# Human plasma polar metabolites during COVID-19 compared with before diagnosis (positive-mode early-eluting LC-MS)

Within a biobank cohort of people who later tested positive for SARS-CoV-2, plasma drawn within 28 days of diagnosis is compared with plasma drawn before diagnosis. Metabolites were measured by untargeted LC-MS/MS. The two groups are mostly different people rather than paired samples.

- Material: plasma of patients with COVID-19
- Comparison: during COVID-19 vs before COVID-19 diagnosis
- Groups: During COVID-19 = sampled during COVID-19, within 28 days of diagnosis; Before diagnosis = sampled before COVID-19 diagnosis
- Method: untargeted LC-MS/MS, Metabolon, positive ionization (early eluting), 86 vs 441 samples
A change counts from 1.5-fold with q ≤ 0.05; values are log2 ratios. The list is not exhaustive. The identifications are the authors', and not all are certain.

Of 183 compounds tested, 1 was higher and 5 lower in “During COVID-19” than in “Before diagnosis”.

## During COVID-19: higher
- CAR 8:0;DC — +0.7, 61/86 agree

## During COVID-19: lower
- Cysteine-glutathione disulfide — -1.2, 68/86 agree
- gamma-Glutamylalanine — -1.1, 68/86 agree
- Prolylglycine — -0.8, 66/86 agree
- S-Methylmethionine — -0.6, 69/86 agree
- Leucylhydroxyproline (tentative) — -0.6, 67/86 agree

Cysteine-glutathione disulfide and the dipeptides gamma-glutamylalanine and prolylglycine are lower during infection. The first two belong to glutathione and gamma-glutamyl cycle metabolism. Many during-infection samples come from hospitalized patients, and the comparison is not adjusted for demographics or comorbidities.